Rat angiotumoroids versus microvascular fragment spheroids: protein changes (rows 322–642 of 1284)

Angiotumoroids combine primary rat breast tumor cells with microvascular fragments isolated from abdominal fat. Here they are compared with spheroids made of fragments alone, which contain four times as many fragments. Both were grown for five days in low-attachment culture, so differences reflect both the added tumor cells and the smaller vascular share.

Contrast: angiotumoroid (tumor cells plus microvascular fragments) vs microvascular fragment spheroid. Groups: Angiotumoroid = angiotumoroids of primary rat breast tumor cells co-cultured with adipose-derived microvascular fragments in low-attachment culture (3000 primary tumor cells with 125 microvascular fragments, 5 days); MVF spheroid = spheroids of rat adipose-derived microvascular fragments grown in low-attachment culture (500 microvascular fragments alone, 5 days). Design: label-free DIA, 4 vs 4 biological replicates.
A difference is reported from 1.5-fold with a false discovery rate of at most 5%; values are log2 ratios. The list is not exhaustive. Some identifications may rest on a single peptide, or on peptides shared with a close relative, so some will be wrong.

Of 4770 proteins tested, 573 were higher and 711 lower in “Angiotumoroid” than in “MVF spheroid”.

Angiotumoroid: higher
Praf2 (PRA1 family protein): +1.2, 4/4 agree; Adss (Adenylosuccinate synthetase isozyme 2): +1.2, 4/4 agree; AABR07004876.1 (Ubiquitin-like protein FUBI-like): +1.2, 4/4 agree; Cadm1 (Cell adhesion molecule 1): +1.2, 4/4 agree; Ttll12 (Tubulin tyrosine ligase like 12): +1.2, 4/4 agree; Slc27a4 (Solute carrier family 27 member 4): +1.2, 4/4 agree; Inf2 (Inverted formin 2): +1.2, 4/4 agree; Q505I4 (UPF0235 protein C15orf40 homolog): +1.2, 4/4 agree; Akr1e2 (1,5-anhydro-D-fructose reductase): +1.2, 4/4 agree; Vma21 (Vacuolar ATPase assembly integral membrane protein VMA21): +1.2, 4/4 agree; Tpk1 (Thiamine pyrophosphokinase): +1.2, 2/2 agree; Hebp2 (Heme binding protein 2): +1.2, 4/4 agree; Timm8b (Mitochondrial import inner membrane translocase subunit Tim8 B): +1.2, 4/4 agree; Bdh2 (Dehydrogenase/reductase SDR family member 6): +1.2, 4/4 agree; Dnaaf5 (Dynein, axonemal, assembly factor 5): +1.2, 4/4 agree; Acat1 (Acetyl-CoA acetyltransferase, mitochondrial): +1.2, 4/4 agree; Gnai1 (Guanine nucleotide-binding protein G(i) subunit alpha-1): +1.2, 4/4 agree; Fam241a (Family with sequence similarity 241 member A): +1.2, 4/4 agree; Slc23a2 (Solute carrier family 23 member 2): +1.2, 4/4 agree; Alg1 (ALG1, chitobiosyldiphosphodolichol beta-mannosyltransferase): +1.2, 4/4 agree; Oga (Protein O-GlcNAcase): +1.2, 4/4 agree; Slc25a13 (Electrogenic aspartate/glutamate antiporter SLC25A13, mitochondrial): +1.1, 4/4 agree; Plaur (Urokinase plasminogen activator surface receptor): +1.1, 4/4 agree.
Baiap2 (BAR/IMD domain-containing adapter protein 2): +1.1, 4/4 agree; Saraf (Store-operated calcium entry-associated regulatory factor): +1.1, 4/4 agree; Armcx3 (Armadillo repeat-containing X-linked protein 3): +1.1, 4/4 agree; Lpcat1 (Lysophosphatidylcholine acyltransferase 1): +1.1, 4/4 agree; Hs2st1 (Heparan sulfate 2-O-sulfotransferase 1): +1.1, 4/4 agree; Sars1 (Serine--tRNA ligase, cytoplasmic): +1.1, 4/4 agree; Slc25a24 (Solute carrier family 25 member 24): +1.1, 4/4 agree; Hbe1l-ps1 (Globin family profile domain-containing protein): +1.1, 4/4 agree; Pank2 (Pantothenate kinase 2): +1.1, 4/4 agree; Gnpda1 (Glucosamine-6-phosphate isomerase): +1.1, 4/4 agree; Tmem167b (Protein kish): +1.1, 4/4 agree; Rap2c (Ras-related protein Rap-2): +1.1, 4/4 agree; Sec62 (Translocation protein SEC62): +1.1, 4/4 agree; Hspa9 (Stress-70 protein, mitochondrial): +1.1, 4/4 agree; Grem1 (Gremlin-1): +1.1, 4/4 agree; Rgs3 (Regulator of G-protein signaling 3): +1.1, 4/4 agree; Rab5if (RAB5 interacting factor): +1.1, 4/4 agree; Ikbip (Inhibitor of nuclear factor kappa-B kinase-interacting protein): +1.1, 4/4 agree; Oaf (Out at first protein homolog): +1.1, 4/4 agree; Acot8 (Acyl-coenzyme A thioesterase 8): +1.1, 4/4 agree; Gpx8 (Glutathione peroxidase): +1.1, 4/4 agree; Eci2 (Enoyl-CoA delta isomerase 2): +1.1, 4/4 agree; Got2 (Aspartate aminotransferase, mitochondrial): +1.1, 4/4 agree.
Slc4a2 (Anion exchange protein 2): +1.1, 4/4 agree; Pmm1 (Phosphomannomutase): +1.1, 4/4 agree; Dnaja3 (DnaJ heat shock protein family (Hsp40) member A3): +1.1, 4/4 agree; Glrx5 (Glutaredoxin 5): +1.1, 4/4 agree; Reep5 (Receptor expression-enhancing protein 5): +1.1, 4/4 agree; Tmem33 (Transmembrane protein 33): +1.1, 4/4 agree; Wars2 (tryptophan--tRNA ligase): +1.1, 3/3 agree; Dars2 (Aspartate--tRNA ligase, mitochondrial): +1.0, 4/4 agree; Hmgb3 (High mobility group box 3): +1.0, 4/4 agree; Exog (Exo/endonuclease G): +1.0, 4/4 agree; Rap1gds1 (Rap1 GTPase-GDP dissociation stimulator 1): +1.0, 4/4 agree; Triobp (TRIO and F-actin binding protein): +1.0, 4/4 agree; Tmem120a (Transmembrane protein 120A): +1.0, 4/4 agree; Gfer (FAD-linked sulfhydryl oxidase ALR): +1.0, 4/4 agree; Slc7a1 (High affinity cationic amino acid transporter 1): +1.0, 4/4 agree; Ampd2 (AMP deaminase 2): +1.0, 4/4 agree; Hpcal1 (Hippocalcin-like protein 1): +1.0, 4/4 agree; Hdac6 (Histone deacetylase 6): +1.0, 4/4 agree; Fads3 (Fatty acid desaturase 3): +1.0, 4/4 agree; Stxbp1 (Syntaxin-binding protein 1): +1.0, 4/4 agree; Ctps1 (CTP synthase): +1.0, 4/4 agree; Wls (Protein wntless homolog): +1.0, 4/4 agree; Fxn (Frataxin, mitochondrial): +1.0, 4/4 agree.
Nsdhl (Sterol-4-alpha-carboxylate 3-dehydrogenase, decarboxylating): +1.0, 4/4 agree; Acly (ATP-citrate synthase): +1.0, 4/4 agree; Rab21 (Ras-related protein Rab-21): +1.0, 4/4 agree; Lmbrd2 (LMBR1 domain containing 2): +1.0, 4/4 agree; Atp6ap1 (V-type proton ATPase subunit S1): +1.0, 4/4 agree; Agpat2 (1-acyl-sn-glycerol-3-phosphate acyltransferase): +1.0, 4/4 agree; Acad9 (Complex I assembly factor ACAD9, mitochondrial): +1.0, 4/4 agree; Nnt (proton-translocating NAD(P)(+) transhydrogenase): +1.0, 4/4 agree; Slc25a1 (Tricarboxylate transport protein, mitochondrial): +1.0, 4/4 agree; Slc33a1 (Acetyl-coenzyme A transporter 1): +1.0, 4/4 agree; Denr (Density-regulated protein): +1.0, 4/4 agree; Srr (Serine racemase): +1.0, 3/3 agree; Atp5if1 (ATPase inhibitor, mitochondrial): +1.0, 4/4 agree; Tmx3 (Thioredoxin-related transmembrane protein 3): +1.0, 4/4 agree; Anxa2 (Annexin A2): +1.0, 4/4 agree; Bicd2 (BICD cargo adaptor 2): +1.0, 4/4 agree; Ccndbp1 (Cyclin-D1-binding protein 1): +1.0, 3/3 agree; Ndufaf5 (Arginine-hydroxylase NDUFAF5, mitochondrial): +1.0, 4/4 agree; Por (NADPH--cytochrome P450 reductase): +1.0, 4/4 agree; Cct6b (Chaperonin containing TCP1 subunit 6B): +1.0, 2/2 agree; Ezr (Ezrin): +1.0, 4/4 agree; Mthfd2 (methenyltetrahydrofolate cyclohydrolase): +1.0, 4/4 agree; Grpel1 (GrpE protein homolog 1, mitochondrial): +1.0, 4/4 agree.
Slc39a7 (Zinc transporter SLC39A7): +1.0, 4/4 agree; Rtn4 (Reticulon-4): +1.0, 4/4 agree; Slc30a7 (Zinc transporter 7): +1.0, 4/4 agree; Htra2 (HtrA serine peptidase 2): +1.0, 4/4 agree; Pdxp (Chronophin): +1.0, 4/4 agree; Glipr2 (GLI pathogenesis-related 2): +1.0, 4/4 agree; Pgs1 (CDP-diacylglycerol--glycerol-3-phosphate 3-phosphatidyltransferase): +1.0, 4/4 agree; Dpm3 (Dolichol-phosphate mannosyltransferase subunit 3): +1.0, 4/4 agree; Spata5 (Spermatogenesis associated 5): +0.9, 4/4 agree; H2ax (Histone H2A): +0.9, 4/4 agree; Ppm1l (Protein phosphatase, Mg2+/Mn2+ dependent, 1L): +0.9, 4/4 agree; Cct6a (Chaperonin containing TCP1 subunit 6A): +0.9, 4/4 agree; Pfkm (ATP-dependent 6-phosphofructokinase, muscle type): +0.9, 4/4 agree; Atp7a (Copper-transporting ATPase 1): +0.9, 4/4 agree; Slc35b1 (Solute carrier family 35 member B1): +0.9, 4/4 agree; Camk2d (Calcium/calmodulin-dependent protein kinase type II subunit delta): +0.9, 4/4 agree; Prune1 (Exopolyphosphatase PRUNE1): +0.9, 4/4 agree; Arsb (Arylsulfatase B): +0.9, 4/4 agree; Cct5 (T-complex protein 1 subunit epsilon): +0.9, 4/4 agree; Fabp5 (Fatty acid-binding protein 5): +0.9, 4/4 agree; Bola3 (BolA family member 3): +0.9, 4/4 agree; Get3 (ATPase Get3): +0.9, 4/4 agree; Ppib (Peptidyl-prolyl cis-trans isomerase B): +0.9, 4/4 agree.
Nudt14 (Nudix hydrolase 14): +0.9, 4/4 agree; Creld2 (Protein disulfide isomerase Creld2): +0.9, 4/4 agree; Rab24 (Max dimerization protein 3): +0.9, 4/4 agree; Hccs (Holocytochrome c-type synthase): +0.9, 4/4 agree; Vars1 (Valine--tRNA ligase): +0.9, 4/4 agree; Ptges2 (Prostaglandin E synthase 2): +0.9, 4/4 agree; Gys1 (Glycogen [starch] synthase, muscle): +0.9, 4/4 agree; Cct2 (T-complex protein 1 subunit beta): +0.9, 4/4 agree; Tcp1 (T-complex protein 1 subunit alpha): +0.9, 4/4 agree; Cxcl1 (Growth-regulated alpha protein): +0.9, 4/4 agree; Casp6 (Caspase-6): +0.9, 4/4 agree; Pgrmc1 (Membrane-associated progesterone receptor component 1): +0.9, 4/4 agree; Tomm20 (Mitochondrial import receptor subunit TOM20 homolog): +0.9, 4/4 agree; Hsp90b1 (Endoplasmin): +0.9, 4/4 agree; Pam16 (Presequence translocase associated motor 16): +0.9, 4/4 agree; Ola1 (Obg-like ATPase 1): +0.9, 4/4 agree; Cct4 (T-complex protein 1 subunit delta): +0.9, 4/4 agree; Cers2 (Ceramide synthase 2): +0.9, 4/4 agree; Timm13 (Mitochondrial import inner membrane translocase subunit Tim13): +0.9, 4/4 agree; Sigmar1 (Sigma non-opioid intracellular receptor 1): +0.9, 4/4 agree; Sqstm1 (Sequestosome-1): +0.9, 4/4 agree; Tecr (Very-long-chain enoyl-CoA reductase): +0.9, 4/4 agree; Amfr (Autocrine motility factor receptor): +0.9, 4/4 agree.
Abhd10 (Palmitoyl-protein thioesterase ABHD10, mitochondrial): +0.9, 4/4 agree; Cct3 (T-complex protein 1 subunit gamma): +0.9, 4/4 agree; Tex264 (Testis expressed 264): +0.9, 4/4 agree; Rbpj (Recombination signal binding protein for immunoglobulin kappa J region): +0.9, 4/4 agree; Pdk3 (Protein-serine/threonine kinase): +0.9, 4/4 agree; Eef1e1 (Eukaryotic translation elongation factor 1 epsilon 1): +0.9, 4/4 agree; ENSRNOG00000068574 (T-complex protein 1 subunit eta): +0.9, 4/4 agree; Ndufab1 (Acyl carrier protein): +0.9, 4/4 agree; Cct8 (T-complex protein 1 subunit theta): +0.9, 4/4 agree; Acot9 (Acyl-CoA thioesterase 9): +0.9, 4/4 agree; Cct7 (T-complex protein 1 subunit eta): +0.9, 4/4 agree; Gyg1 (Glycogenin-1): +0.9, 4/4 agree; Cndp2 (Cytosolic non-specific dipeptidase): +0.9, 4/4 agree; Syap1 (Synapse associated protein 1): +0.9, 4/4 agree; Slc2a3 (Solute carrier family 2, facilitated glucose transporter member 3): +0.9, 4/4 agree; Lmna (Prelamin-A/C): +0.9, 4/4 agree; Abcd1 (ATP-binding cassette sub-family D member 1): +0.9, 4/4 agree; Mien1 (Migration and invasion enhancer 1): +0.9, 4/4 agree; Fuca2 (Plasma alpha-L-fucosidase): +0.9, 4/4 agree; Atp11a (Phospholipid-transporting ATPase): +0.9, 4/4 agree; Armc6 (Armadillo repeat containing 6): +0.9, 3/3 agree.

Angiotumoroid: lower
Tns1 (Tensin 1): -2.0, 4/4 agree; Bst2 (Bone marrow stromal antigen 2): -2.0, 4/4 agree; Lama4 (Laminin subunit alpha 4): -2.0, 2/2 agree; AABR07060872.1 (Ig-like domain-containing protein): -2.0, 2/2 agree; Fcgrt (IgG receptor FcRn large subunit p51): -2.0, 4/4 agree; Nfatc4 (Nuclear factor of activated T-cells, cytoplasmic 4): -2.0, 2/2 agree; Fbn1 (Fibrillin 1): -2.0, 4/4 agree; Ephx1 (Epoxide hydrolase 1): -2.0, 4/4 agree; Naaa (N-acylethanolamine-hydrolyzing acid amidase): -1.9, 4/4 agree.
Aqp1 (Aquaporin-1): -1.9, 4/4 agree; Tspan9 (Tetraspanin): -1.9, 4/4 agree; Ptprc (Receptor-type tyrosine-protein phosphatase C): -1.9, 2/2 agree; Prcp (Prolylcarboxypeptidase): -1.9, 4/4 agree; Srsf4 (Serine and arginine rich splicing factor 4): -1.9, 4/4 agree; Enpp4 (Ectonucleotide pyrophosphatase/phosphodiesterase 4): -1.9, 2/2 agree; Mdp1 (Magnesium-dependent phosphatase 1): -1.9, 2/2 agree; Pld4 (Phospholipase D family, member 4): -1.9, 2/2 agree; Kank2 (KN motif and ankyrin repeat domain-containing protein 2): -1.9, 2/2 agree.
Ctsf (Cathepsin F): -1.8, 4/4 agree; Nfia (Nuclear factor 1 A-type): -1.8, 3/3 agree; Sdha (Succinate dehydrogenase [ubiquinone] flavoprotein subunit, mitochondrial): -1.8, 4/4 agree; Mt1 (Metallothionein-1): -1.8, 4/4 agree; Ttc34 (Tetratricopeptide repeat domain 34): -1.8, 4/4 agree; P11517 (Hemoglobin subunit beta-2): -1.8, 4/4 agree; Gpd1 (Glycerol-3-phosphate dehydrogenase [NAD(+)], cytoplasmic): -1.8, 4/4 agree; Lsp1 (Lymphocyte-specific protein 1): -1.8, 4/4 agree; Slc44a1 (Choline transporter-like protein 1): -1.7, 4/4 agree.
Ddah2 (Putative hydrolase DDAH2): -1.7, 4/4 agree; Icam1 (Intercellular adhesion molecule 1): -1.7, 4/4 agree; Ptgis (Prostacyclin synthase): -1.7, 4/4 agree; Lgals3bp (Galectin-3-binding protein): -1.7, 4/4 agree; Col6a2 (Collagen type VI alpha 2 chain): -1.7, 4/4 agree; Ndufa13 (NADH dehydrogenase [ubiquinone] 1 alpha subcomplex subunit 13): -1.7, 4/4 agree; Cd14 (Monocyte differentiation antigen CD14): -1.7, 4/4 agree; Hsd11b1 (11-beta-hydroxysteroid dehydrogenase 1): -1.7, 4/4 agree; Fdx1 (Adrenodoxin, mitochondrial): -1.7, 4/4 agree.
Fcer1g (High affinity immunoglobulin epsilon receptor subunit gamma): -1.7, 2/2 agree; Tifa (TRAF-interacting protein with FHA domain-containing protein A): -1.7, 2/2 agree; Efemp2 (EGF containing fibulin extracellular matrix protein 2): -1.7, 3/3 agree; Lipa (Lysosomal acid lipase/cholesteryl ester hydrolase): -1.6, 2/2 agree; Col6a3 (Collagen type VI alpha 3 chain): -1.6, 4/4 agree; Erap1 (Endoplasmic reticulum aminopeptidase 1): -1.6, 4/4 agree; Mgp (Matrix Gla protein): -1.6, 4/4 agree; Cav2 (Caveolin-2): -1.6, 4/4 agree; Slit2 (Slit homolog 2 protein): -1.6, 2/2 agree.
Ugt1a7 (UDP-glucuronosyltransferase 1A7): -1.6, 4/4 agree; Phyhipl (Phytanoyl-CoA hydroxylase-interacting protein-like): -1.6, 2/2 agree; Cnn2 (Calponin): -1.6, 4/4 agree; Col4a2 (Collagen type IV alpha 2 chain): -1.6, 4/4 agree; Cxcl5 (C-X-C motif chemokine 5): -1.6, 4/4 agree; Pxdn (Peroxidasin): -1.6, 4/4 agree; Plbd1 (Phospholipase B-like 1): -1.6, 4/4 agree; Enpep (Glutamyl aminopeptidase): -1.6, 4/4 agree; Reck (Reversion-inducing-cysteine-rich protein with kazal motifs): -1.6, 3/3 agree.
Col4a1 (Collagen type IV alpha 1 chain): -1.6, 4/4 agree; Cdk14 (Cyclin-dependent kinase 14): -1.5, 2/2 agree; Dcxr (L-xylulose reductase): -1.5, 4/4 agree; Cox4i1 (Cytochrome c oxidase subunit 4 isoform 1, mitochondrial): -1.5, 4/4 agree; Bcam (Basal cell adhesion molecule): -1.5, 4/4 agree; Col15a1 (Collagen type XV alpha 1 chain): -1.5, 3/3 agree; Aldh1a2 (Retinal dehydrogenase 2): -1.5, 2/2 agree; Ndufs5 (NADH dehydrogenase [ubiquinone] iron-sulfur protein 5): -1.5, 4/4 agree; Cd302 (CD302 antigen): -1.5, 4/4 agree.
Dab2 (Disabled homolog 2): -1.5, 4/4 agree; Cyp1b1 (Cytochrome P450 1B1): -1.5, 4/4 agree; Kctd12 (Potassium channel tetramerization domain containing 12): -1.5, 4/4 agree; Cdh2 (Cadherin-2): -1.5, 4/4 agree; Sun2 (Sad1 and UNC84 domain containing 2): -1.5, 4/4 agree; Sqor (Sulfide quinone oxidoreductase): -1.5, 4/4 agree; Cd1d (Antigen-presenting glycoprotein CD1d): -1.5, 4/4 agree; Bcl9l (BCL9 like): -1.5, 4/4 agree; Fermt3 (FERM domain containing kindlin 3): -1.5, 4/4 agree.
Pdgfrb (Platelet-derived growth factor receptor beta): -1.4, 4/4 agree; Sparc (SPARC): -1.4, 4/4 agree; Csrp1 (Cysteine and glycine-rich protein 1): -1.4, 4/4 agree; Stat1 (Signal transducer and activator of transcription): -1.4, 4/4 agree; Tspan4 (Tetraspanin): -1.4, 4/4 agree; Cyp7b1 (25-hydroxycholesterol 7-alpha-hydroxylase): -1.4, 4/4 agree; Man2b1 (Alpha-mannosidase): -1.4, 4/4 agree; Penk (Proenkephalin-A): -1.4, 4/4 agree; Galc (Galactocerebrosidase): -1.4, 2/2 agree.
Frrs1 (Ferric-chelate reductase 1): -1.4, 4/4 agree; Casp1 (Caspase-1): -1.4, 4/4 agree; Tspan14 (Tetraspanin): -1.4, 2/2 agree; Timp1 (Metalloproteinase inhibitor 1): -1.4, 4/4 agree; Pld3 (5'-3' exonuclease PLD3): -1.4, 4/4 agree; Gda (Guanine deaminase): -1.4, 4/4 agree; Siae (Sialate O-acetylesterase): -1.4, 4/4 agree; Tacc1 (Transforming, acidic coiled-coil containing protein 1): -1.4, 3/3 agree; Acsl1 (Long-chain-fatty-acid--CoA ligase 1): -1.4, 4/4 agree.
Epb41l3 (Erythrocyte membrane protein band 4.1-like 3): -1.4, 4/4 agree; Smarcd2 (SWI/SNF-related matrix-associated actin-dependent regulator of chromatin subfamily D member 2): -1.4, 3/3 agree; RGD1311744 (Similar to RIKEN cDNA 5830475I06): -1.4, 4/4 agree; Cpa3 (Mast cell carboxypeptidase A): -1.4, 4/4 agree; Cp (Ceruloplasmin): -1.3, 4/4 agree; Naglu (N-acetyl-alpha-glucosaminidase): -1.3, 4/4 agree; Adam9 (ADAM metallopeptidase domain 9): -1.3, 4/4 agree; Mvp (Major vault protein): -1.3, 4/4 agree; Cirbp (Cold-inducible RNA-binding protein): -1.3, 4/4 agree.
Cav1 (Caveolin-1): -1.3, 4/4 agree; Sgsh (N-sulfoglucosamine sulfohydrolase): -1.3, 4/4 agree; Crip1 (Cysteine-rich protein 1): -1.3, 4/4 agree; Macrod1 (ADP-ribose glycohydrolase MACROD1): -1.3, 4/4 agree; Lamb2 (Laminin subunit beta-2): -1.3, 4/4 agree; Cma1 (Chymase): -1.3, 4/4 agree; Zfp36l1 (mRNA decay activator protein ZFP36L1): -1.3, 4/4 agree; Cst3 (Cystatin-C): -1.3, 4/4 agree; Mmut (Methylmalonyl-CoA mutase, mitochondrial): -1.3, 4/4 agree.
Zfand6 (AN1-type zinc finger protein 6): -1.3, 3/3 agree; Sptbn1 (Spectrin beta chain): -1.3, 4/4 agree; Anxa6 (Annexin A6): -1.3, 4/4 agree; AABR07044383.1 (Ig-like domain-containing protein): -1.3, 4/4 agree; Ugt1a1 (UDP-glucuronosyltransferase 1A1): -1.3, 4/4 agree; Cox7a2l (Cytochrome c oxidase subunit 7A2 like): -1.2, 4/4 agree; Fermt2 (FERM domain containing kindlin 2): -1.2, 4/4 agree; Vwa5a (von Willebrand factor A domain-containing protein 5A): -1.2, 4/4 agree; H6pd (Hexose-6-phosphate dehydrogenase (glucose 1-dehydrogenase)): -1.2, 4/4 agree.
Nectin2 (Nectin cell adhesion molecule 2): -1.2, 4/4 agree; Cog6 (Conserved oligomeric Golgi complex subunit 6): -1.2, 2/2 agree; Tpm1 (Tropomyosin alpha-1 chain): -1.2, 4/4 agree; Arl15 (ADP-ribosylation factor like GTPase 15): -1.2, 4/4 agree; Ndufa9 (NADH dehydrogenase [ubiquinone] 1 alpha subcomplex subunit 9, mitochondrial): -1.2, 4/4 agree; Bysl (Bystin): -1.2, 2/2 agree; Ctnnb1 (Catenin beta-1): -1.2, 4/4 agree; Arhgdib (Rho GDP dissociation inhibitor beta): -1.2, 4/4 agree; Epb41l2 (Erythrocyte membrane protein band 4.1-like 2): -1.2, 4/4 agree.
Mmp14 (Matrix metalloproteinase-14): -1.2, 4/4 agree; Mettl7a (Methyltransferase like 7A): -1.2, 4/4 agree; Fkbp9 (Peptidyl-prolyl cis-trans isomerase FKBP9): -1.2, 4/4 agree; Ctsc (Dipeptidyl peptidase 1): -1.2, 4/4 agree; Csf1 (Macrophage colony-stimulating factor 1): -1.2, 4/4 agree; H1-4 (Histone H1.4): -1.2, 4/4 agree; Fkbp7 (peptidylprolyl isomerase): -1.2, 4/4 agree; Stat3 (Signal transducer and activator of transcription 3): -1.2, 4/4 agree; Elp1 (Elongator complex protein 1): -1.2, 4/4 agree.
Napsa (Napsin A aspartic peptidase): -1.2, 3/3 agree; Ndufa10 (NADH dehydrogenase [ubiquinone] 1 alpha subcomplex subunit 10, mitochondrial): -1.2, 3/3 agree; Cryl1 (Lambda-crystallin homolog): -1.2, 2/2 agree; Nol9 (Nucleolar protein 9): -1.2, 2/2 agree; Cd151 (CD151 antigen): -1.2, 4/4 agree; Glul (Glutamine synthetase): -1.2, 4/4 agree; Xpo5 (Exportin 5): -1.2, 4/4 agree; Chst12 (Carbohydrate sulfotransferase): -1.2, 4/4 agree; Yes1 (Tyrosine-protein kinase Yes): -1.2, 4/4 agree.
Acsf2 (Medium-chain acyl-CoA ligase ACSF2, mitochondrial): -1.2, 4/4 agree; Mgll (Monoglyceride lipase): -1.2, 4/4 agree; ENSRNOG00000067128 (Peptidyl-prolyl cis-trans isomerase): -1.2, 4/4 agree; Sdhd (Succinate dehydrogenase [ubiquinone] cytochrome b small subunit, mitochondrial): -1.2, 2/2 agree; Marcksl1 (MARCKS-related protein): -1.2, 4/4 agree; Pm20d1 (Peptidase M20 domain containing 1): -1.2, 2/2 agree; Endod1 (Endonuclease domain containing 1): -1.2, 4/4 agree; Aarsd1 (Alanyl-tRNA editing protein Aarsd1): -1.2, 2/2 agree; Tmed3 (Transmembrane emp24 domain-containing protein 3): -1.2, 4/4 agree.
Gaa (Lysosomal alpha-glucosidase): -1.2, 4/4 agree; Ifitm2 (Interferon induced transmembrane protein 2): -1.2, 4/4 agree; RT1-M3-1 (RT1 class Ib, locus M3, gene 1): -1.1, 4/4 agree; Pelp1 (Proline-, glutamic acid- and leucine-rich protein 1): -1.1, 2/2 agree; Cox5a (Cytochrome c oxidase subunit 5A, mitochondrial): -1.1, 4/4 agree; Ndufa4 (NDUFA4, mitochondrial complex associated): -1.1, 4/4 agree; Epn1 (Epsin-1): -1.1, 2/2 agree.

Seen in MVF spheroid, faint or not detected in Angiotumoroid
Arhgap45 (Rho GTPase activating protein 45): 4/4 replicates; Adgre1 (Adhesion G protein-coupled receptor E2): 4/4 replicates.